CELE_R08E3.1 (EGF-like domain-containing protein), Caenorhabditis elegans [Q21850]

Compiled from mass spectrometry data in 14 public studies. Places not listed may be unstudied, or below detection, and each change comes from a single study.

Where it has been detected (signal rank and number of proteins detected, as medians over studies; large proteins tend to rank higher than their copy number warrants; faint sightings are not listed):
- intestine — #690 of 2100 (1 study)
- young adult — #1500 of 5200 (2 studies, 1100 to 1800)
- whole animal — #2100 of 6000 (1 study)
- whole organism — #2200 of 4100 (4 studies, 1700 to 2400)
- whole body — #2600 of 5100 (3 studies, 2000 to 3100)

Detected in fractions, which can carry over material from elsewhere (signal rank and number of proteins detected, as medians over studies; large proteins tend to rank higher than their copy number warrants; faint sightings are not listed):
- whole-animal lysate, soluble fraction — #930 of 4000 (1 study)

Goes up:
- mobility class C vs mobility class A — single whole aged Caenorhabditis elegans worms — quantified only in Class C (n=10)
- UV-B (60 mJ/cm2, 6 h) vs mock treatment — whole L1 larvae of Caenorhabditis elegans (wild type N2) — 1.7x (n=5)
- UV-B (60 mJ/cm2, 6 h) vs mock treatment — whole L1 larvae of Caenorhabditis elegans lin-52(n771) mutants — 1.7x (n=5)
- day 5 vs day 1 of adulthood, wild type — whole adult C. elegans worms — 1.8x (n=4)
- day 15 vs day 1 of adulthood, wild type — whole adult C. elegans worms — 1.9x (n=4)
- adult day 12 vs adult day 2, both control RNAi — whole adult Caenorhabditis elegans worms fed E. coli HT115 — 1.8x (n=5)
- 200 µg/mL silica nanoparticles vs water mock control — whole 4-day-old adult Caenorhabditis elegans EG1285 unc-47p::GFP GABAergic reporter worms — 2x (n=6)

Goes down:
- ncl-1 RNAi vs control RNAi at adult day 6 — whole adult Caenorhabditis elegans worms fed E. coli HT115 — 1.6x (n=5)

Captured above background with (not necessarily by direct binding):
- Sip1 pull-down vs pre-immune serum control, at 37 °C — antiserum co-immunoprecipitations from lysate of mixed-stage Caenorhabditis elegans worms — 11x (n=3)
- Hsp16.2 pull-down vs pre-immune serum control, at 37 °C — antiserum co-immunoprecipitations from lysate of mixed-stage Caenorhabditis elegans worms — 9.9x (n=3)

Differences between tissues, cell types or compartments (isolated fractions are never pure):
- gonad vs intestine, single-worm tissue — Caenorhabditis elegans — quantified only in intestine, 1 worm (n=6)
- gonad vs intestine, tissue pooled from five worms — Caenorhabditis elegans — quantified only in intestine, 5 worms (n=4)
- gonad vs intestine — Caenorhabditis elegans — quantified only in intestine (n=3)